# Proteome of human HEK293 cells lacking the mitoribosomal small-subunit protein mS31 (MRPS31) compared with wild type

mS31 (MRPS31) is a mitochondria-specific protein of the small subunit of the mitochondrial ribosome. This ribosome translates the mitochondrial DNA-encoded subunits of the oxidative phosphorylation system. A clonal HEK293 line lacking mS31 was made by CRISPR/Cas9, and its whole-cell proteome was compared with that of the parental wild-type cells by label-free proteomics.

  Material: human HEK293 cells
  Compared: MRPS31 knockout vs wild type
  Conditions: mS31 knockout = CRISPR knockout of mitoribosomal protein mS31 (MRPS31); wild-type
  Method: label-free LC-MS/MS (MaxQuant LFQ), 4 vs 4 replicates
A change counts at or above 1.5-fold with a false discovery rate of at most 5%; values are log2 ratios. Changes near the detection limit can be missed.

Of 3379 proteins compared, 240 were higher and 294 lower in “mS31 knockout” than in “wild-type”.

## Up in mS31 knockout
  PCK2 — +3.2, 4/4 agree
  ARF6 — +2.4, 3/3 agree
  ANXA1 — +2.1, 4/4 agree
  LGALS3 — +2.0, 4/4 agree
  PEX11B — +2.0, 4/4 agree
  TPM1 — +1.8, 4/4 agree
  CD44 — +1.8, 4/4 agree
  MECP2 — +1.8, 4/4 agree
  HMGN4 — +1.8, 4/4 agree
  NUSAP1 — +1.8, 4/4 agree
  CD109 — +1.8, 3/3 agree
  ACAA2 — +1.7, 4/4 agree
  ANXA3 — +1.7, 4/4 agree
  LRP1 — +1.7, 4/4 agree
  SMARCA1 — +1.6, 2/2 agree
  MCAM — +1.6, 4/4 agree
  FHL1 — +1.6, 4/4 agree
  VIM — +1.6, 4/4 agree
  SRSF12 — +1.6, 3/3 agree
  HP1BP3 — +1.6, 4/4 agree
  PLIN3 — +1.6, 4/4 agree
  TAPBP — +1.6, 2/2 agree
  TMEM109 — +1.6, 4/4 agree
  PTRHD1 — +1.5, 3/3 agree
  MACROD1 — +1.5, 4/4 agree
  HNRNPUL2 — +1.5, 4/4 agree
  HSPB1 — +1.5, 4/4 agree
  HSD17B11 — +1.5, 3/3 agree
  CARS1 — +1.4, 4/4 agree
  CAVIN1 — +1.4, 4/4 agree
  ECH1 — +1.4, 4/4 agree
  MACROH2A2 — +1.4, 4/4 agree
  RP2 — +1.4, 3/3 agree
  CPS1 — +1.4, 2/2 agree
  ROCK1 — +1.4, 3/3 agree
  KIFC1 — +1.4, 4/4 agree
  LMNA — +1.4, 4/4 agree
  PHGDH — +1.3, 4/4 agree
  HMBS — +1.3, 4/4 agree
  CALD1 — +1.3, 4/4 agree
  S100A11 — +1.3, 4/4 agree
  MAP2 — +1.3, 4/4 agree
  GAR1 — +1.3, 3/3 agree
  CD59 — +1.3, 4/4 agree
  NEDD1 — +1.3, 4/4 agree
  TPD52L2 — +1.3, 4/4 agree
  SCML2 — +1.3, 4/4 agree
  PDLIM7 — +1.3, 4/4 agree
  PLP2 — +1.3, 4/4 agree
  ECI2 — +1.2, 4/4 agree
  RADX — +1.2, 4/4 agree
  ASS1 — +1.2, 3/3 agree
  ATP2B4 — +1.2, 3/3 agree
  SLTM — +1.2, 4/4 agree
  SLC2A3/SLC2A14 — +1.2, 3/3 agree
  DNAJC19 — +1.2, 4/4 agree
  HTRA2 — +1.2, 3/3 agree
  PTMS — +1.2, 4/4 agree
  THYN1 — +1.2, 3/3 agree
  ZYX — +1.2, 4/4 agree
  DCPS — +1.1, 4/4 agree
  SPR — +1.1, 3/3 agree
  DPYSL3 — +1.1, 4/4 agree
  B3GAT3 — +1.1, 3/3 agree
  SVIL — +1.1, 4/4 agree
  GNG12 — +1.1, 3/3 agree
  HNRNPUL1 — +1.1, 4/4 agree
  BABAM1 — +1.1, 4/4 agree
  EFNB1 — +1.1, 4/4 agree
  C11orf54 — +1.1, 3/3 agree
  DDX39A — +1.1, 4/4 agree
  MAP3K20 — +1.1, 2/2 agree
  AK3 — +1.1, 4/4 agree
  RELCH — +1.1, 3/3 agree
  TALDO1 — +1.1, 4/4 agree
  GHITM — +1.1, 3/3 agree
  MYEF2 — +1.1, 4/4 agree
  ANXA4 — +1.1, 4/4 agree
  PDLIM1 — +1.1, 4/4 agree
  NBAS — +1.1, 3/3 agree
  STOM — +1.0, 4/4 agree
  H1-0 — +1.0, 4/4 agree
  DAXX — +1.0, 3/3 agree
  GNA11 — +1.0, 3/3 agree
  FLNC — +1.0, 4/4 agree
  ACADSB — +1.0, 4/4 agree
  CTSC — +1.0, 4/4 agree
  NOP10 — +1.0, 4/4 agree
  TPX2 — +1.0, 4/4 agree
  TPM4 — +1.0, 4/4 agree
  ARGLU1 — +1.0, 3/3 agree
  PNPLA6 — +1.0, 3/3 agree
  SNTB1 — +1.0, 3/3 agree
  HADHB — +1.0, 4/4 agree
  MDH1 — +1.0, 4/4 agree
  GM2A — +1.0, 4/4 agree
  SCP2 — +1.0, 4/4 agree
  TXNRD1 — +1.0, 4/4 agree
  TMX3 — +1.0, 4/4 agree
  TOP2A — +1.0, 4/4 agree
  PIP4P1 — +1.0, 4/4 agree
  VASP — +1.0, 4/4 agree
  H1-10 — +1.0, 4/4 agree
  NR3C1 — +1.0, 3/3 agree
  RDH14 — +1.0, 4/4 agree
  FMR1 — +1.0, 4/4 agree
  CAT — +1.0, 4/4 agree
  ZFPL1 — +1.0, 3/3 agree
  AK4 — +1.0, 4/4 agree
  NUMA1 — +1.0, 4/4 agree
  MRC2 — +1.0, 3/3 agree
  PAXX — +1.0, 3/3 agree
  LRRC1 — +1.0, 3/3 agree
  TIMM44 — +1.0, 4/4 agree
  CFL1 — +1.0, 4/4 agree
  ERMP1 — +0.9, 4/4 agree
  PPP1CB — +0.9, 4/4 agree
  SSB — +0.9, 4/4 agree
  ZNF346 — +0.9, 4/4 agree
  TSG101 — +0.9, 3/3 agree
  ANK3 — +0.9, 4/4 agree
  SLC25A24 — +0.9, 4/4 agree
  TPBG — +0.9, 3/3 agree
  AHNAK — +0.9, 4/4 agree
  GSPT2 — +0.9, 2/2 agree
  ME1 — +0.9, 3/3 agree
  PAFAH1B3 — +0.9, 4/4 agree
  SYMPK — +0.9, 4/4 agree
  PAK1 — +0.9, 3/3 agree
  HDDC3 — +0.9, 4/4 agree
  PFKP — +0.9, 4/4 agree
  LPP — +0.9, 4/4 agree
  HMGB3 — +0.9, 4/4 agree
  ATL3 — +0.9, 3/3 agree
  RPS6KA3 — +0.9, 4/4 agree
  CDH2 — +0.9, 4/4 agree
  EML4 — +0.9, 4/4 agree
  UTP11 — +0.9, 4/4 agree
  VAMP3 — +0.9, 4/4 agree
  TRAF6 — +0.9, 3/3 agree
  FLNA — +0.9, 4/4 agree
  PREB — +0.9, 4/4 agree
  ARMCX3 — +0.9, 3/3 agree
  CHD1L — +0.9, 3/3 agree
  BDH2 — +0.9, 3/3 agree
  EMD — +0.9, 4/4 agree
  GALK1 — +0.9, 4/4 agree
  UPF2 — +0.9, 4/4 agree
  NUP35 — +0.9, 4/4 agree
  NPM1 — +0.9, 4/4 agree
  PLCB3 — +0.8, 3/3 agree
  HECA — +0.8, 3/3 agree
  DSC2 — +0.8, 2/2 agree
  ISY1 — +0.8, 2/2 agree
  MYO1C — +0.8, 3/3 agree
  MANF — +0.8, 4/4 agree
  CISD1 — +0.8, 3/3 agree
  ASAH1 — +0.8, 3/3 agree
  RGS10 — +0.8, 4/4 agree
  FERMT2 — +0.8, 4/4 agree
  FBL — +0.8, 4/4 agree
  DR1 — +0.8, 4/4 agree
  AGPS — +0.8, 4/4 agree
  ADD1 — +0.8, 4/4 agree
  LMNB1 — +0.8, 4/4 agree
  SELENOF — +0.8, 3/3 agree
  DHRS7 — +0.8, 3/3 agree
  SRBD1 — +0.8, 3/3 agree
  ATP2B1 — +0.8, 4/4 agree
  HYOU1 — +0.8, 4/4 agree
  PTPMT1 — +0.8, 3/3 agree
  GNAQ — +0.8, 3/3 agree
  CLIC4 — +0.8, 4/4 agree
  AK2 — +0.8, 4/4 agree
  KLC4 — +0.8, 4/4 agree
  CSTF2 — +0.8, 4/4 agree
  FAM98B — +0.8, 4/4 agree
  PSPH — +0.7, 4/4 agree
  SGPL1 — +0.7, 3/3 agree
  QKI — +0.7, 4/4 agree
  GDI1 — +0.7, 4/4 agree
  PPCS — +0.7, 2/2 agree
  TPD52 — +0.7, 4/4 agree
  LIN28B — +0.7, 4/4 agree
  SWAP70 — +0.7, 4/4 agree
  UCHL1 — +0.7, 4/4 agree
  RAP2B — +0.7, 3/3 agree
  ZNRD2 — +0.7, 4/4 agree
  CHCHD6 — +0.7, 3/3 agree
  SNU13 — +0.7, 4/4 agree
  EIF3J — +0.7, 4/4 agree
  ITGAV — +0.7, 4/4 agree
  IDH1 — +0.7, 3/3 agree
  ARL6IP5 — +0.7, 3/3 agree
  MKI67 — +0.7, 4/4 agree
  CTNNB1 — +0.7, 4/4 agree
  LMNB2 — +0.7, 4/4 agree
  TMED10 — +0.7, 4/4 agree
  PTPRF — +0.7, 3/3 agree
  GMDS — +0.7, 3/3 agree
  STMN1 — +0.7, 4/4 agree
  ACAT1 — +0.7, 4/4 agree
  NARS1 — +0.7, 4/4 agree
  TBC1D9B — +0.7, 4/4 agree
  SEPTIN7 — +0.7, 4/4 agree
  PLOD2 — +0.7, 4/4 agree
  GANAB — +0.7, 4/4 agree
  FHL2 — +0.7, 4/4 agree
  UBA1 — +0.7, 4/4 agree
  RBBP7 — +0.7, 4/4 agree
  PGRMC1 — +0.7, 4/4 agree
  HNRNPH2 — +0.7, 4/4 agree
  RAD50 — +0.7, 4/4 agree
  PVR — +0.7, 4/4 agree
  HUWE1 — +0.7, 4/4 agree
  PDIA3 — +0.7, 4/4 agree
  SEL1L — +0.6, 4/4 agree
  PRKCA — +0.6, 3/3 agree
  SNCA — +0.6, 3/3 agree
  OXCT1 — +0.6, 4/4 agree
  DYNC1H1 — +0.6, 4/4 agree
  RABL6 — +0.6, 3/3 agree
  SNX6 — +0.6, 4/4 agree
  DIABLO — +0.6, 4/4 agree
  ILF3 — +0.6, 4/4 agree
  DPY30 — +0.6, 4/4 agree
  PLD3 — +0.6, 3/3 agree
  LONP1 — +0.6, 4/4 agree
  ANXA11 — +0.6, 4/4 agree
  HNRNPA0 — +0.6, 4/4 agree
  DKC1 — +0.6, 4/4 agree
  HNRNPR — +0.6, 4/4 agree
  GSN — +0.6, 3/3 agree
  DPP3 — +0.6, 4/4 agree
  CTBP1 — +0.6, 4/4 agree
  VAT1 — +0.6, 4/4 agree
  GPC4 — +0.6, 3/3 agree

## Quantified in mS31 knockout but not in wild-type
  NCAM1 — 4/4 replicates
  FYTTD1 — 4/4 replicates
  RSL24D1 — 4/4 replicates

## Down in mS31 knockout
  UQCRC2 — -6.2, 3/3 agree
  MCCC2 — -5.3, 4/4 agree
  NDUFS1 — -5.0, 2/2 agree
  UQCRC1 — -4.3, 4/4 agree
  UQCRFS1/UQCRFS1P1 — -3.7, 2/2 agree
  HMGCS1 — -3.5, 3/3 agree
  NDUFV1 — -3.3, 2/2 agree
  RPL22L1 — -3.3, 2/2 agree
  NDUFA6 — -2.5, 3/3 agree
  ATP5MK — -2.4, 2/2 agree
  LARP4 — -2.4, 2/2 agree
  CDC123 — -2.3, 2/2 agree
  NDUFB10 — -2.2, 2/2 agree
  CDK4 — -2.1, 4/4 agree
  GABARAPL2 — -2.1, 2/2 agree
  TELO2 — -2.1, 3/3 agree
  NDUFA10 — -2.1, 2/2 agree
  FASN — -2.1, 4/4 agree
  LTV1 — -2.0, 3/3 agree
  CLUH — -2.0, 3/3 agree
  FSCN1 — -2.0, 4/4 agree
  NDUFA9 — -2.0, 3/3 agree
  SLC39A14 — -1.9, 2/2 agree
  PABIR2 — -1.9, 4/4 agree
  ATXN10 — -1.9, 4/4 agree
  MAD2L1 — -1.9, 4/4 agree
  NACA — -1.9, 4/4 agree
  ISYNA1 — -1.9, 3/3 agree
  TUBB3 — -1.8, 3/3 agree
  HSPA1B/HSPA1A — -1.8, 4/4 agree
  PPID — -1.8, 4/4 agree
  SLIT2 — -1.8, 3/3 agree
  ECPAS — -1.7, 4/4 agree
  UBL5 — -1.7, 2/2 agree
  NDUFA8 — -1.7, 3/3 agree
  ELP1 — -1.7, 3/3 agree
  IRF2BP1 — -1.7, 4/4 agree
  ARL2 — -1.7, 2/2 agree
  SEC23B — -1.7, 3/3 agree
  HSPA4L — -1.7, 4/4 agree
  RACK1 — -1.6, 4/4 agree
  NOB1 — -1.6, 3/3 agree
  ARF5 — -1.6, 4/4 agree
  SCO2 — -1.6, 4/4 agree
  HADH — -1.6, 4/4 agree
  ACACA — -1.6, 4/4 agree
  MICOS13 — -1.6, 2/2 agree
  UBE2S — -1.6, 3/3 agree
  NDUFS3 — -1.5, 3/3 agree
  SEC24B — -1.5, 3/3 agree
  TXLNA — -1.5, 4/4 agree
  HELLS — -1.5, 4/4 agree
  NT5DC2 — -1.5, 3/3 agree
  MORF4L1 — -1.5, 3/3 agree
  NOSIP — -1.5, 4/4 agree
  UCK2 — -1.5, 3/3 agree
  MRPS22 — -1.5, 4/4 agree
  NDUFS2 — -1.5, 3/3 agree
  MRRF — -1.5, 2/2 agree
  LRPAP1 — -1.4, 4/4 agree
  DCXR — -1.4, 4/4 agree
  CSDE1 — -1.4, 4/4 agree
  DAP3 — -1.4, 3/3 agree
  HGH1 — -1.4, 3/3 agree
  NDUFV2 — -1.4, 3/3 agree
  DHCR24 — -1.4, 3/3 agree
  NAA15 — -1.4, 4/4 agree
  SUCLA2 — -1.4, 3/3 agree
  EPPK1 — -1.4, 4/4 agree
  LAMC1 — -1.4, 2/2 agree
  SKP1 — -1.4, 3/3 agree
  NDUFS8 — -1.4, 4/4 agree
  DHFR — -1.4, 4/4 agree
  CAPRIN1 — -1.4, 4/4 agree
  NCDN — -1.3, 2/2 agree
  CLPX — -1.3, 4/4 agree
  SLC27A4 — -1.3, 3/3 agree
  IRF2BP2 — -1.3, 4/4 agree
  GOSR1 — -1.3, 2/2 agree
  TBRG4 — -1.3, 3/3 agree
  PREPL — -1.3, 2/2 agree
  TXNDC15 — -1.3, 3/3 agree
  METAP2 — -1.3, 4/4 agree
  DNMT1 — -1.3, 4/4 agree
  YBX1 — -1.3, 4/4 agree
  CPNE3 — -1.2, 4/4 agree
  NDUFAB1 — -1.2, 3/3 agree
  C1QBP — -1.2, 4/4 agree
  CSNK1E — -1.2, 2/2 agree
  NDUFAF2 — -1.2, 3/3 agree
  TPT1 — -1.2, 4/4 agree
  SDHB — -1.2, 3/3 agree
  CDKN2A — -1.2, 4/4 agree
  PSME3IP1 — -1.2, 3/3 agree
  PFKM — -1.2, 3/3 agree
  ABCF2 — -1.2, 4/4 agree
  PSME3 — -1.2, 4/4 agree
  EIF4B — -1.2, 4/4 agree
  BTF3 — -1.2, 4/4 agree
  DSP — -1.2, 4/4 agree
  TYMS — -1.2, 4/4 agree
  COASY — -1.2, 3/3 agree
  EIF4A1 — -1.2, 4/4 agree
  UBFD1 — -1.1, 3/3 agree
  DNAAF5 — -1.1, 4/4 agree
  HSPH1 — -1.1, 4/4 agree
  RPS15 — -1.1, 4/4 agree
  PGD — -1.1, 4/4 agree
  TRMT112 — -1.1, 4/4 agree
  NAA10 — -1.1, 4/4 agree
  LRRC41 — -1.1, 3/3 agree
  KCTD12 — -1.1, 4/4 agree
  HAUS5 — -1.1, 2/2 agree
  ELAC2 — -1.1, 4/4 agree
  FKBP4 — -1.1, 4/4 agree
  EIF3B — -1.1, 4/4 agree
  ATPAF1 — -1.1, 3/3 agree
  STK24 — -1.1, 2/2 agree
  MRPS9 — -1.1, 3/3 agree
  ANKRD17 — -1.1, 3/3 agree
  DDX47 — -1.1, 4/4 agree
  GOLPH3 — -1.1, 2/2 agree
  NIBAN2 — -1.1, 3/3 agree
  UMPS — -1.1, 4/4 agree
  POLR1A — -1.1, 4/4 agree
  EIF5A/EIF5A2/EIF5AL1 — -1.0, 4/4 agree
  MRPL13 — -1.0, 3/3 agree
  SLC25A4 — -1.0, 3/3 agree
  SQSTM1 — -1.0, 3/3 agree
  GAPDH — -1.0, 4/4 agree
  SMARCAD1 — -1.0, 3/3 agree
  USP22 — -1.0, 2/2 agree
  CHORDC1 — -1.0, 4/4 agree
  TXNDC9 — -1.0, 3/3 agree
  MRPS34 — -1.0, 3/3 agree
  EEF2 — -1.0, 4/4 agree
  TFRC — -1.0, 4/4 agree
  BAIAP2 — -1.0, 2/2 agree
  NDUFA5 — -1.0, 3/3 agree
  MRPL19 — -1.0, 2/2 agree
  PPP6C — -1.0, 4/4 agree
  PRIM2 — -1.0, 3/3 agree
  CYP51A1 — -1.0, 4/4 agree
  CZIB — -1.0, 3/3 agree
  APRT — -1.0, 4/4 agree
  EIF3G — -1.0, 4/4 agree
  SDAD1 — -1.0, 3/3 agree
  USP15 — -1.0, 3/3 agree
  MCMBP — -1.0, 4/4 agree
  TOMM34 — -1.0, 4/4 agree
  PDLIM5 — -1.0, 3/3 agree
  NRDC — -1.0, 3/3 agree
  UBE2E1 — -0.9, 2/2 agree
  ACAT2 — -0.9, 4/4 agree
  ELP3 — -0.9, 2/2 agree
  NXN — -0.9, 4/4 agree
  RIDA — -0.9, 3/3 agree
  SON — -0.9, 4/4 agree
  ELP2 — -0.9, 2/2 agree
  MFN1 — -0.9, 2/2 agree
  CDK2 — -0.9, 4/4 agree
  NKIRAS2 — -0.9, 4/4 agree
  RTF2 — -0.9, 3/3 agree
  COPS7A — -0.9, 3/3 agree
  MIPEP — -0.9, 3/3 agree
  KIFBP — -0.9, 3/3 agree
  UBAP2L — -0.9, 4/4 agree
  PCBP2 — -0.9, 4/4 agree
  EIF4G1 — -0.9, 4/4 agree
  PAPSS1 — -0.9, 3/3 agree
  TCF25 — -0.9, 4/4 agree
  FOXK1 — -0.9, 2/2 agree
  NUFIP2 — -0.9, 3/3 agree
  UBE2G2 — -0.9, 3/3 agree
  SPART — -0.9, 3/3 agree
  GSK3B — -0.9, 2/2 agree
  CASP3 — -0.9, 4/4 agree
  KPNA2 — -0.9, 4/4 agree
  PPP2R1B — -0.9, 3/3 agree
  RPS2 — -0.9, 4/4 agree
  TTF2 — -0.9, 2/2 agree
  NMD3 — -0.9, 3/3 agree
  ZBTB10 — -0.8, 2/2 agree
  TRAPPC5 — -0.8, 2/2 agree
  CLNS1A — -0.8, 4/4 agree
  PIH1D1 — -0.8, 2/2 agree
  BICD2 — -0.8, 3/3 agree
  TRAFD1 — -0.8, 4/4 agree
  MRPS17 — -0.8, 3/3 agree
  FAIM — -0.8, 3/3 agree
  OCIAD2 — -0.8, 3/3 agree
  RPS13 — -0.8, 4/4 agree
  IMPDH2 — -0.8, 4/4 agree
  PDXDC1 — -0.8, 3/3 agree
  CCT5 — -0.8, 4/4 agree
  IPO4 — -0.8, 3/3 agree
  LPCAT1 — -0.8, 3/3 agree
  DHX30 — -0.8, 4/4 agree
  ARIH1 — -0.8, 4/4 agree
  TMA16 — -0.8, 3/3 agree
  RDH10 — -0.8, 3/3 agree
  UBE2V2 — -0.8, 3/3 agree
  RPS4X — -0.8, 4/4 agree
  CS — -0.8, 4/4 agree
  EIF3C/EIF3CL — -0.8, 4/4 agree
  PABPC1 — -0.8, 4/4 agree
  DYNLL1 — -0.8, 4/4 agree
  FKBP10 — -0.8, 4/4 agree
  STRAP — -0.8, 4/4 agree
  PTPN1 — -0.8, 4/4 agree
  TSFM — -0.8, 4/4 agree
  MON2 — -0.8, 2/2 agree
  G3BP1 — -0.8, 4/4 agree
  NUDT16L1 — -0.8, 3/3 agree
  DDI2 — -0.8, 4/4 agree
  CFAP298 — -0.8, 2/2 agree
  UBAP2 — -0.7, 2/2 agree
  STAT3 — -0.7, 2/2 agree
  NDUFAF4 — -0.7, 3/3 agree
  CORO7 — -0.7, 4/4 agree
  KARS1 — -0.7, 4/4 agree
  LDHB — -0.7, 4/4 agree
  ANAPC7 — -0.7, 3/3 agree
  CCT7 — -0.7, 4/4 agree
  ALDOA — -0.7, 4/4 agree
  GART — -0.7, 4/4 agree
  XXYLT1 — -0.7, 2/2 agree
  PCNA — -0.7, 4/4 agree
  USP5 — -0.7, 4/4 agree
  PRKAR1A — -0.7, 4/4 agree
  NME2/NME2P1 — -0.7, 4/4 agree
  RPL7 — -0.7, 4/4 agree
  MEPCE — -0.7, 3/3 agree
  MRPL4 — -0.7, 3/3 agree
  SMG5 — -0.7, 3/3 agree
  PRRC2B — -0.7, 3/3 agree
  PRMT3 — -0.7, 3/3 agree
  MRPL3 — -0.7, 4/4 agree
  IPO5 — -0.7, 4/4 agree
  DDX5 — -0.7, 4/4 agree
  RPL18 — -0.7, 4/4 agree
  BAZ2A — -0.7, 3/3 agree
  MOCS3 — -0.7, 3/3 agree
  RPAP3 — -0.7, 4/4 agree
  PRIM1 — -0.7, 3/3 agree
  FUBP1 — -0.7, 4/4 agree
  MRPL45 — -0.7, 3/3 agree
  RPL30 — -0.7, 4/4 agree
  NELFCD — -0.7, 3/3 agree
  MRPS7 — -0.6, 2/2 agree
  M6PR — -0.6, 3/3 agree
  RANGAP1 — -0.6, 4/4 agree
  KIF2A — -0.6, 4/4 agree
  GOLGA2 — -0.6, 3/3 agree
  POLR1B — -0.6, 3/3 agree
  RPL7A — -0.6, 4/4 agree
  GTF2B — -0.6, 2/2 agree
  MRPS27 — -0.6, 4/4 agree
  SLFN11 — -0.6, 4/4 agree
  PARG — -0.6, 2/2 agree
  RPSA — -0.6, 4/4 agree
  BCOR — -0.6, 3/3 agree
  RBBP4 — -0.6, 4/4 agree
  ARRB2 — -0.6, 3/3 agree
  NHERF1 — -0.6, 4/4 agree
  DIMT1 — -0.6, 3/3 agree
  CCT2 — -0.6, 4/4 agree
  YTHDF3 — -0.6, 4/4 agree
  CARHSP1 — -0.6, 4/4 agree
  POLA2 — -0.6, 4/4 agree
  SLC12A2 — -0.6, 2/2 agree
  SMNDC1 — -0.6, 3/3 agree
  POLDIP2 — -0.6, 4/4 agree
  RPIA — -0.6, 4/4 agree
  YTHDF2 — -0.6, 4/4 agree
  MCM3 — -0.6, 4/4 agree
  BAG6 — -0.6, 4/4 agree
  CNOT1 — -0.6, 4/4 agree

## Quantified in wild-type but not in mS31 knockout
  MT-CO2 — 4/4 replicates
  PTCD3 — 4/4 replicates
  COX7A2 — 4/4 replicates
  PEX5 — 4/4 replicates
  COX5B — 4/4 replicates
  UQCRQ — 4/4 replicates
  NDUFA4 — 4/4 replicates
  NDUFB9 — 4/4 replicates
  SLC38A2 — 4/4 replicates
  COX6C — 4/4 replicates
  NDUFA12 — 4/4 replicates
  MRPS31 — 4/4 replicates
  ROMO1 — 4/4 replicates
  RIOK2 — 4/4 replicates
  ECD — 4/4 replicates
  NCOR1 — 4/4 replicates

Complex III core subunits UQCRC2 and UQCRC1, the Rieske protein and several complex I subunits are among the steepest decreases. Mitochondrially encoded MT-CO2 and several complex IV subunits were not detected in the knockout, as expected when mitochondrial protein synthesis fails. The small-subunit proteins mS39 (PTCD3) and uS9m (MRPS9) also fall, consistent with an assembly defect. The rise of PCK2 points to a mitochondrial stress response, though clonal differences may contribute to some other changes.